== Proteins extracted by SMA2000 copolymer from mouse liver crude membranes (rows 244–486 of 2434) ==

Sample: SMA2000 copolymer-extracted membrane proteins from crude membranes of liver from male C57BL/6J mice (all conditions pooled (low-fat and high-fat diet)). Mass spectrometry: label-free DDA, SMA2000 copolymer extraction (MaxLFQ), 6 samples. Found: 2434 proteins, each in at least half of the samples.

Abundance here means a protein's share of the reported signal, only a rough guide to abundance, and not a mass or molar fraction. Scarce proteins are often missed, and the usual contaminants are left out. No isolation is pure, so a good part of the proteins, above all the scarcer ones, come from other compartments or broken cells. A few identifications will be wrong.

  Ogdh, 2-oxoglutarate dehydrogenase complex component E1	960 ppm, known location: mitochondrion and nucleus
  Rpl35a, Large ribosomal subunit protein eL33	960 ppm, known location: cytoplasm
  Rgn, Regucalcin	950 ppm, known location: cytoplasm
  Ebp, 3-beta-hydroxysteroid-Delta(8),Delta(7)-isomerase	950 ppm, known location: endoplasmic reticulum and nucleus
  Rps27, Small ribosomal subunit protein eS27	950 ppm, known location: cytoplasm and nucleus
  Tmem205, Transmembrane protein 205	940 ppm, known location: membrane
  Slc25a1, Tricarboxylate transport protein, mitochondrial	940 ppm, known location: mitochondrion
  Tuba4a, Tubulin alpha-4A chain	910 ppm, known location: cytoplasm and cytoskeleton
  Rpl34, Large ribosomal subunit protein eL34	900 ppm, known location: cytoplasm and cytosol
  Psma1, Proteasome subunit alpha type-1	900 ppm, known location: cytoplasm and nucleus
  Cyp2a12, Cytochrome P450 2A12	900 ppm, known location: endoplasmic reticulum and microsome membrane
  Etfb, Electron transfer flavoprotein subunit beta	890 ppm, known location: mitochondrion
  Ssr1, Translocon-associated protein subunit alpha	890 ppm, known location: endoplasmic reticulum
  Hspa9, Stress-70 protein, mitochondrial	880 ppm, known location: mitochondrion and nucleus
  Ndufv2, NADH dehydrogenase [ubiquinone] flavoprotein 2, mitochondrial	880 ppm, known location: mitochondrion
  Ndufs3, NADH dehydrogenase [ubiquinone] iron-sulfur protein 3, mitochondrial	880 ppm, known location: mitochondrion
  Dbt, Lipoamide acyltransferase component of branched-chain alpha-keto acid dehydrogenase complex, mitochondrial	880 ppm, known location: mitochondrion
  Rpl38, Large ribosomal subunit protein eL38	880 ppm, known location: cytoplasm
  Comt, Catechol O-methyltransferase	870 ppm, known location: cytoplasm and cell membrane
  Ndufb10, NADH dehydrogenase [ubiquinone] 1 beta subcomplex subunit 10	870 ppm, known location: mitochondrion
  Pdia5, Protein disulfide-isomerase A5	870 ppm, known location: endoplasmic reticulum
  Nat8f2, N-acetyltransferase family 8 member 2	860 ppm, known location: membrane
  Chdh, Choline dehydrogenase, mitochondrial	860 ppm, known location: mitochondrion
  Dld, Dihydrolipoyl dehydrogenase, mitochondrial	850 ppm, known location: mitochondrion and nucleus
  Prodh, Proline dehydrogenase 1, mitochondrial	850 ppm, known location: mitochondrion
  Acadl, Long-chain specific acyl-CoA dehydrogenase, mitochondrial	850 ppm, known location: mitochondrion
  Cyp1a2, Cytochrome P450 1A2	850 ppm, known location: endoplasmic reticulum and microsome membrane
  Krt8, Keratin, type II cytoskeletal 8	850 ppm, known location: cytoplasm and nucleus
  Pah, Phenylalanine-4-hydroxylase	850 ppm
  Fmo1, Flavin-containing monooxygenase 1	850 ppm, known location: endoplasmic reticulum
  Slc25a11, Mitochondrial 2-oxoglutarate/malate carrier protein	840 ppm, known location: mitochondrion
  Rpn1, Dolichyl-diphosphooligosaccharide--protein glycosyltransferase subunit 1	840 ppm, known location: endoplasmic reticulum
  Hacd3, Very-long-chain (3R)-3-hydroxyacyl-CoA dehydratase 3	820 ppm, known location: endoplasmic reticulum
  Eno1, Alpha-enolase	820 ppm, known location: cytoplasm and cell membrane
  B2m, Beta-2-microglobulin	820 ppm, known location: secreted
  Lman1, Protein ERGIC-53	820 ppm, known location: endoplasmic reticulum and Golgi
  Rpl15, Large ribosomal subunit protein eL15	820 ppm, known location: cytoplasm
  Atp1a1, Sodium/potassium-transporting ATPase subunit alpha-1	820 ppm, known location: cell membrane and basolateral cell membrane
  Rpl5, Large ribosomal subunit protein uL18	810 ppm, known location: cytoplasm and nucleus
  Sod1, Superoxide dismutase [Cu-Zn]	810 ppm, known location: cytoplasm and nucleus
  Ugp2, UTP--glucose-1-phosphate uridylyltransferase	800 ppm, known location: cytoplasm
  Ndufb6, NADH dehydrogenase [ubiquinone] 1 beta subcomplex subunit 6	800 ppm, known location: mitochondrion
  Kmo, Kynurenine 3-monooxygenase	800 ppm, known location: mitochondrion
  Ndufa10, NADH dehydrogenase [ubiquinone] 1 alpha subcomplex subunit 10, mitochondrial	800 ppm, known location: mitochondrion
  Aldh8a1, 2-aminomuconic semialdehyde dehydrogenase	790 ppm, known location: cytoplasm
  Rpl30, Large ribosomal subunit protein eL30	790 ppm, known location: cytoplasm
  Hsd17b13, 17-beta-hydroxysteroid dehydrogenase 13	780 ppm, known location: lipid droplet and endoplasmic reticulum
  Dhrs4, Dehydrogenase/reductase SDR family member 4	780 ppm, known location: peroxisome
  Tkfc, Triokinase/FMN cyclase	780 ppm
  Etfa, Electron transfer flavoprotein subunit alpha, mitochondrial	780 ppm, known location: mitochondrion
  Aldh7a1, Alpha-aminoadipic semialdehyde dehydrogenase	770 ppm, known location: cytoplasm and cytosol
  Hpd, 4-hydroxyphenylpyruvate dioxygenase	770 ppm, known location: cytoplasm and endoplasmic reticulum
  Slc25a15, Mitochondrial ornithine transporter 1	770 ppm, known location: mitochondrion
  Mdh1, Malate dehydrogenase, cytoplasmic	760 ppm, known location: cytoplasm and cytosol
  Snd1, Staphylococcal nuclease domain-containing protein 1	760 ppm, known location: cytoplasm and nucleus
  Rpl18a, Large ribosomal subunit protein eL20	750 ppm, known location: cytoplasm
  Agmat, Guanidino acid hydrolase, mitochondrial	750 ppm, known location: mitochondrion
  Ddost, Dolichyl-diphosphooligosaccharide--protein glycosyltransferase 48 kDa subunit	750 ppm, known location: endoplasmic reticulum
  Hsd3b5, NADPH-dependent 3-keto-steroid reductase Hsd3b5	750 ppm, known location: endoplasmic reticulum and mitochondrion
  Mdh2, Malate dehydrogenase, mitochondrial	750 ppm, known location: mitochondrion
  Rps12, Small ribosomal subunit protein eS12	750 ppm, known location: nucleus and nucleolus
  Ubr4, E3 ubiquitin-protein ligase UBR4	740 ppm, known location: cytoplasm and cytoskeleton
  Ndufa6, NADH dehydrogenase [ubiquinone] 1 alpha subcomplex subunit 6	740 ppm, known location: mitochondrion
  Selenbp1, Methanethiol oxidase	740 ppm, known location: nucleus and cytoplasm
  Eef2, Elongation factor 2	740 ppm, known location: cytoplasm and nucleus
  Cpt2, Carnitine O-palmitoyltransferase 2, mitochondrial	740 ppm, known location: mitochondrion
  Mthfd1, C-1-tetrahydrofolate synthase, cytoplasmic	730 ppm, known location: cytoplasm
  Cyp2c54, Cytochrome P450 2C54	730 ppm, known location: endoplasmic reticulum and microsome membrane
  Cyp2c37, Cytochrome P450 2C37	730 ppm, known location: endoplasmic reticulum and microsome membrane
  Echs1, Enoyl-CoA hydratase, mitochondrial	730 ppm, known location: mitochondrion
  Mtch2, Mitochondrial carrier homolog 2	730 ppm, known location: mitochondrion
  Rpl9, Large ribosomal subunit protein uL6	730 ppm, known location: cytoplasm
  Dlat, Dihydrolipoyllysine-residue acetyltransferase component of pyruvate dehydrogenase complex, mitochondrial	730 ppm, known location: mitochondrion
  Mtarc1, Mitochondrial amidoxime-reducing component 1	720 ppm, known location: mitochondrion and membrane
  Rpl28, Large ribosomal subunit protein eL28	720 ppm, known location: cytoplasm
  Got2, Aspartate aminotransferase, mitochondrial	710 ppm, known location: mitochondrion and cell membrane
  Ndufa12, NADH dehydrogenase [ubiquinone] 1 alpha subcomplex subunit 12	700 ppm, known location: mitochondrion
  Ndufa2, NADH dehydrogenase [ubiquinone] 1 alpha subcomplex subunit 2	700 ppm, known location: mitochondrion
  Psma6, Proteasome subunit alpha type-6	700 ppm, known location: cytoplasm and nucleus
  Pon1, Serum paraoxonase/arylesterase 1	680 ppm, known location: secreted and extracellular space
  Suclg2, Succinate--CoA ligase [GDP-forming] subunit beta, mitochondrial	680 ppm, known location: mitochondrion
  Sult2a8, Sulfotransferase 2A8	680 ppm, known location: cytoplasm and cytosol
  Rps21, Small ribosomal subunit protein eS21	680 ppm, known location: cytoplasm and cytosol
  Ephx2, Bifunctional epoxide hydrolase 2	670 ppm, known location: cytoplasm and peroxisome
  Acly, ATP-citrate synthase	670 ppm, known location: cytoplasm and cytosol
  Immt, MICOS complex subunit Mic60	670 ppm, known location: mitochondrion
  Ndufs8, NADH dehydrogenase [ubiquinone] iron-sulfur protein 8, mitochondrial	670 ppm, known location: mitochondrion
  Sar1b, Small COPII coat GTPase SAR1B	660 ppm, known location: endoplasmic reticulum and Golgi
  Aldh6a1, Methylmalonate-semialdehyde/malonate-semialdehyde dehydrogenase [acylating], mitochondrial	660 ppm, known location: mitochondrion
  Tuba1a, Tubulin alpha-1A chain	660 ppm, known location: cytoplasm and cytoskeleton
  Decr2, Peroxisomal 2,4-dienoyl-CoA reductase [(3E)-enoyl-CoA-producing]	650 ppm, known location: peroxisome
  Pecr, Peroxisomal trans-2-enoyl-CoA reductase	650 ppm, known location: peroxisome
  Cox6a1, Cytochrome c oxidase subunit 6A1, mitochondrial	650 ppm, known location: mitochondrion
  Fth1, Ferritin heavy chain	650 ppm, known location: cytoplasm and cytoplasmic vesicle
  Sfxn1, Sideroflexin-1	640 ppm, known location: mitochondrion
  Slc2a2, Solute carrier family 2, facilitated glucose transporter member 2	640 ppm, known location: cell membrane
  Bckdha, 2-oxoisovalerate dehydrogenase subunit alpha, mitochondrial	630 ppm, known location: mitochondrion
  Pdia6, Protein disulfide-isomerase A6	630 ppm, known location: endoplasmic reticulum and cell membrane
  Atp5pf, ATP synthase peripheral stalk subunit F6, mitochondrial	630 ppm, known location: mitochondrion
  Rpl36, Large ribosomal subunit protein eL36	620 ppm, known location: cytoplasm and cytosol
  Uqcrh, Cytochrome b-c1 complex subunit 6, mitochondrial	620 ppm, known location: mitochondrion
  Nat8f1, N-acetyltransferase 8F1	620 ppm, known location: membrane
  Mttp, Microsomal triglyceride transfer protein large subunit	620 ppm, known location: endoplasmic reticulum and Golgi
  Pa2g4, Proliferation-associated protein 2G4	620 ppm, known location: cytoplasm and nucleus
  Ndufs5, NADH dehydrogenase [ubiquinone] iron-sulfur protein 5	620 ppm, known location: mitochondrion
  Ostc, Oligosaccharyltransferase complex subunit OSTC	610 ppm, known location: endoplasmic reticulum and membrane
  Hsp90b1, Endoplasmin	610 ppm, known location: endoplasmic reticulum and sarcoplasmic reticulum lumen
  Rplp1, Large ribosomal subunit protein P1	610 ppm
  Acat2, Acetyl-CoA acetyltransferase, cytosolic	600 ppm, known location: cytoplasm and cytosol
  Vdac3, Non-selective voltage-gated ion channel VDAC3	600 ppm, known location: mitochondrion and membrane
  Acads, Short-chain specific acyl-CoA dehydrogenase, mitochondrial	600 ppm, known location: mitochondrion
  Calr, Calreticulin	600 ppm, known location: endoplasmic reticulum and cytoplasm
  Prdx6, Peroxiredoxin-6	590 ppm, known location: cytoplasm and lysosome
  Nudt7, Peroxisomal coenzyme A diphosphatase NUDT7	590 ppm, known location: peroxisome
  Eif4a1, Eukaryotic initiation factor 4A-I	590 ppm, known location: cytoplasm and perinuclear region
  Hsd17b12, Very-long-chain 3-oxoacyl-CoA reductase	580 ppm, known location: endoplasmic reticulum
  Apoe, Apolipoprotein E	580 ppm, known location: secreted and extracellular space
  Pdha1, Pyruvate dehydrogenase E1 component subunit alpha, somatic form, mitochondrial	580 ppm, known location: mitochondrion
  Pklr, Pyruvate kinase PKLR	580 ppm
  Ndufs7, NADH dehydrogenase [ubiquinone] iron-sulfur protein 7, mitochondrial	570 ppm, known location: mitochondrion
  Hsd3b6, 3 beta-hydroxysteroid dehydrogenase/Delta 5-->4-isomerase type 6	570 ppm, known location: endoplasmic reticulum and mitochondrion
  Shmt1, Serine hydroxymethyltransferase, cytosolic	560 ppm, known location: cytoplasm
  Bsg, Basigin	560 ppm, known location: cell membrane and photoreceptor inner segment
  Dpp4, Dipeptidyl peptidase 4	560 ppm, known location: secreted and cell membrane
  Nucb1, Nucleobindin-1	550 ppm, known location: Golgi and cytoplasm
  Hnrnpa3, Heterogeneous nuclear ribonucleoprotein A3	550 ppm, known location: nucleus
  Slco1b2, Solute carrier organic anion transporter family member 1B2	550 ppm, known location: cell membrane
  Psma5, Proteasome subunit alpha type-5	550 ppm, known location: cytoplasm and nucleus
  Gys2, Glycogen [starch] synthase, liver	550 ppm
  Acad11, Acyl-CoA dehydrogenase family member 11	550 ppm, known location: peroxisome and mitochondrion
  Asgr1, Asialoglycoprotein receptor 1	550 ppm, known location: membrane
  Idh1, Isocitrate dehydrogenase [NADP] cytoplasmic	540 ppm, known location: cytoplasm and cytosol
  Macroh2a1, Core histone macro-H2A.1	540 ppm, known location: nucleus and chromosome
  Lap3, Cytosol aminopeptidase	540 ppm, known location: cytoplasm
  Vdac2, Non-selective voltage-gated ion channel VDAC2	540 ppm, known location: mitochondrion and membrane
  Fah, Fumarylacetoacetase	540 ppm
  Hmgb1, High mobility group protein B1	540 ppm, known location: nucleus and cytoplasm
  Cct3, T-complex protein 1 subunit gamma	540 ppm, known location: cytoplasm
  Ndufb8, NADH dehydrogenase [ubiquinone] 1 beta subcomplex subunit 8, mitochondrial	540 ppm, known location: mitochondrion
  Pgk1, Phosphoglycerate kinase 1	530 ppm, known location: cytoplasm and cytosol
  Hdlbp, Vigilin	530 ppm, known location: cytoplasm and nucleus
  Hnrnpk, Heterogeneous nuclear ribonucleoprotein K	530 ppm, known location: cytoplasm and nucleus
  Slc10a1, Hepatic sodium/bile acid cotransporter	530 ppm, known location: cell membrane
  Tmed10, Transmembrane emp24 domain-containing protein 10	530 ppm, known location: endoplasmic reticulum and Golgi
  Ndufs6, NADH dehydrogenase [ubiquinone] iron-sulfur protein 6, mitochondrial	530 ppm, known location: mitochondrion
  Krt18, Keratin, type I cytoskeletal 18	520 ppm, known location: nucleus and cytoplasm
  Anxa4, Annexin A4	520 ppm, known location: zymogen granule membrane
  Cyp2c23, Cytochrome P450 2C44	520 ppm, known location: endoplasmic reticulum and microsome membrane
  Arf3, ADP-ribosylation factor 3	520 ppm, known location: Golgi and cytoplasm
  Cyp3a13, Cytochrome P450 3A13	520 ppm, known location: endoplasmic reticulum and microsome membrane
  Atp1b1, Sodium/potassium-transporting ATPase subunit beta-1	520 ppm, known location: cell membrane and apical cell membrane
  Ttpa, Alpha-tocopherol transfer protein	510 ppm, known location: cytoplasm
  Ndufa5, NADH dehydrogenase [ubiquinone] 1 alpha subcomplex subunit 5	510 ppm, known location: mitochondrion
  Bcap31, B-cell receptor-associated protein 31	510 ppm, known location: endoplasmic reticulum
  Tst, Thiosulfate sulfurtransferase	500 ppm, known location: mitochondrion
  Rab14, Ras-related protein Rab-14	500 ppm, known location: recycling endosome and early endosome membrane
  Rps27l, Small ribosomal subunit protein eS27-like	500 ppm
  Sult1a1, Sulfotransferase 1A1	500 ppm, known location: cytoplasm
  Eci1, Enoyl-CoA delta isomerase 1, mitochondrial	500 ppm, known location: mitochondrion
  Mtatp8, ATP synthase F(0) complex subunit 8	490 ppm, known location: mitochondrion
  Sardh, Sarcosine dehydrogenase, mitochondrial	490 ppm, known location: mitochondrion
  Prps1, Ribose-phosphate pyrophosphokinase 1	490 ppm
  Tecr, Very-long-chain enoyl-CoA reductase	480 ppm, known location: endoplasmic reticulum
  Tkt, Transketolase	480 ppm
  Shmt2, Serine hydroxymethyltransferase, mitochondrial	480 ppm, known location: mitochondrion and cytoplasm
  Sec61b, Protein transport protein Sec61 subunit beta	480 ppm, known location: endoplasmic reticulum
  Ndufa7, NADH dehydrogenase [ubiquinone] 1 alpha subcomplex subunit 7	480 ppm, known location: mitochondrion
  Iyd, Iodotyrosine deiodinase 1	480 ppm, known location: cell membrane and cytoplasmic vesicle membrane
  Vapa, Vesicle-associated membrane protein-associated protein A	480 ppm, known location: endoplasmic reticulum and cell membrane
  Rida, 2-iminobutanoate/2-iminopropanoate deaminase	480 ppm, known location: cytoplasm and nucleus
  Sec23a, Protein transport protein Sec23A	480 ppm, known location: cytoplasmic vesicle and copii-coated vesicle membrane
  Nme2, Nucleoside diphosphate kinase B	470 ppm, known location: cytoplasm and cell projection
  Ywhag, 14-3-3 protein gamma	470 ppm, known location: cytoplasm and cytosol
  Hsd3b3, 3 beta-hydroxysteroid dehydrogenase/Delta 5-->4-isomerase type 3	470 ppm, known location: endoplasmic reticulum and mitochondrion
  Actg1, Actin, cytoplasmic 2	470 ppm, known location: cytoplasm and cytoskeleton
  Serbp1, SERPINE1 mRNA-binding protein 1	470 ppm, known location: cytoplasm and nucleus
  Rps29, Small ribosomal subunit protein uS14	470 ppm, known location: cytoplasm and cytosol
  Cyp4a12a, Cytochrome P450 4A12A	470 ppm, known location: endoplasmic reticulum and microsome membrane
  Stt3a, Dolichyl-diphosphooligosaccharide--protein glycosyltransferase subunit STT3A	470 ppm, known location: endoplasmic reticulum
  Cct6a, T-complex protein 1 subunit zeta	470 ppm, known location: cytoplasm
  Tmem14c, Transmembrane protein 14C	470 ppm, known location: mitochondrion
  Ndufb9, NADH dehydrogenase [ubiquinone] 1 beta subcomplex subunit 9	460 ppm, known location: mitochondrion
  Hadh, Hydroxyacyl-coenzyme A dehydrogenase, mitochondrial	460 ppm, known location: mitochondrion and nucleus
  Pzp, Pregnancy zone protein	460 ppm, known location: secreted
  Rpl32, Large ribosomal subunit protein eL32	460 ppm, known location: cytoplasm
  Ech1, Delta(3,5)-Delta(2,4)-dienoyl-CoA isomerase, mitochondrial	460 ppm, known location: mitochondrion and peroxisome
  Dpys, Dihydropyrimidinase	460 ppm
  Suclg1, Succinate--CoA ligase [ADP/GDP-forming] subunit alpha, mitochondrial	460 ppm, known location: mitochondrion
  Dhrs1, Dehydrogenase/reductase SDR family member 1	450 ppm, known location: endoplasmic reticulum
  Eif5a, Eukaryotic translation initiation factor 5A-1	450 ppm, known location: cytoplasm and nucleus
  Surf4, Surfeit locus protein 4	450 ppm, known location: endoplasmic reticulum and Golgi
  Aox3, Aldehyde oxidase 3	450 ppm, known location: cytoplasm
  Cct8, T-complex protein 1 subunit theta	450 ppm, known location: cytoplasm and cytoskeleton
  Psmb1, Proteasome subunit beta type-1	440 ppm, known location: cytoplasm and nucleus
  Bckdhb, 2-oxoisovalerate dehydrogenase subunit beta, mitochondrial	440 ppm, known location: mitochondrion
  Slc25a4, ADP/ATP translocase 1	440 ppm, known location: mitochondrion and membrane
  Ndufb3, NADH dehydrogenase [ubiquinone] 1 beta subcomplex subunit 3	440 ppm, known location: mitochondrion
  Cs, Citrate synthase, mitochondrial	440 ppm, known location: mitochondrion
  Aass, Alpha-aminoadipic semialdehyde synthase, mitochondrial	430 ppm, known location: mitochondrion
  Pdia4, Protein disulfide-isomerase A4	430 ppm, known location: endoplasmic reticulum and melanosome
  Cyp3a11, Cytochrome P450 3A11	430 ppm, known location: endoplasmic reticulum and microsome membrane
  Rdx, Radixin	430 ppm, known location: cell membrane and cytoplasm
  Echdc2, Enoyl-CoA hydratase domain-containing protein 2, mitochondrial	430 ppm, known location: mitochondrion
  Letm1, Mitochondrial proton/calcium exchanger protein	430 ppm, known location: mitochondrion
  Psma2, Proteasome subunit alpha type-2	430 ppm, known location: cytoplasm and nucleus
  Fads2, Acyl-CoA 6-desaturase	430 ppm, known location: endoplasmic reticulum
  Pcca, Propionyl-CoA carboxylase alpha chain, mitochondrial	430 ppm, known location: mitochondrion
  Eef1g, Elongation factor 1-gamma	420 ppm
  Psmb2, Proteasome subunit beta type-2	420 ppm, known location: cytoplasm and nucleus
  Hspe1, 10 kDa heat shock protein, mitochondrial	420 ppm, known location: mitochondrion
  Rab1b, Ras-related protein Rab-1B	420 ppm, known location: cytoplasm and membrane
  Adk, Adenosine kinase	420 ppm, known location: nucleus and cytoplasm
  Slc38a3, Sodium-coupled neutral amino acid transporter 3	420 ppm, known location: cell membrane and basolateral cell membrane
  Gpd2, Glycerol-3-phosphate dehydrogenase, mitochondrial	420 ppm, known location: mitochondrion
  Ptbp1, Polypyrimidine tract-binding protein 1	420 ppm, known location: nucleus
  Gstk1, Glutathione S-transferase kappa 1	420 ppm, known location: mitochondrion
  Gdi2, Rab GDP dissociation inhibitor beta	420 ppm, known location: cytoplasm and membrane
  Aldh4a1, Delta-1-pyrroline-5-carboxylate dehydrogenase, mitochondrial	420 ppm, known location: mitochondrion
  Psmb3, Proteasome subunit beta type-3	410 ppm, known location: cytoplasm and nucleus
  Tpm1, Tropomyosin alpha-1 chain	410 ppm, known location: cytoplasm and cytoskeleton
  Vapb, Vesicle-associated membrane protein-associated protein B	410 ppm, known location: endoplasmic reticulum
  Psma7, Proteasome subunit alpha type-7	410 ppm, known location: cytoplasm and nucleus
  Tpi1, Triosephosphate isomerase	410 ppm, known location: cytoplasm
  Ndufb5, NADH dehydrogenase [ubiquinone] 1 beta subcomplex subunit 5, mitochondrial	410 ppm, known location: mitochondrion
  Sec61a1, Protein transport protein Sec61 subunit alpha isoform 1	410 ppm, known location: endoplasmic reticulum
  Ces1f, Carboxylesterase 1F	410 ppm, known location: lipid droplet and cytoplasm
  Cct2, T-complex protein 1 subunit beta	410 ppm, known location: cytoplasm
  Cyp2c40, Cytochrome P450 2C40	410 ppm, known location: endoplasmic reticulum and microsome membrane
  Syncrip, Heterogeneous nuclear ribonucleoprotein Q	400 ppm, known location: nucleus and nucleoplasm
  Lgals9, Galectin-9	400 ppm, known location: cytoplasm and nucleus
  Psmd6, 26S proteasome non-ATPase regulatory subunit 6	400 ppm
  Psmb4, Proteasome subunit beta type-4	400 ppm, known location: cytoplasm and nucleus
  Tpp1, Tripeptidyl-peptidase 1	400 ppm, known location: lysosome and melanosome
  Haao, 3-hydroxyanthranilate 3,4-dioxygenase	400 ppm, known location: cytoplasm and cytosol
  Cyp8b1, 7-alpha-hydroxycholest-4-en-3-one 12-alpha-hydroxylase	390 ppm, known location: endoplasmic reticulum and microsome membrane
  Acadm, Medium-chain specific acyl-CoA dehydrogenase, mitochondrial	390 ppm, known location: mitochondrion
  Inmt, Indolethylamine N-methyltransferase	390 ppm, known location: cytoplasm
  Psmc3, 26S proteasome regulatory subunit 6A	390 ppm, known location: cytoplasm and nucleus
  Ncl, Nucleolin	390 ppm, known location: nucleus and nucleolus
  Agpat2, 1-acyl-sn-glycerol-3-phosphate acyltransferase beta	390 ppm, known location: endoplasmic reticulum
  Cyp7b1, Cytochrome P450 7B1	390 ppm, known location: endoplasmic reticulum and microsome membrane
  Slc25a22, Mitochondrial glutamate carrier 1	390 ppm, known location: mitochondrion
  Scarb2, Lysosome membrane protein 2	380 ppm, known location: lysosome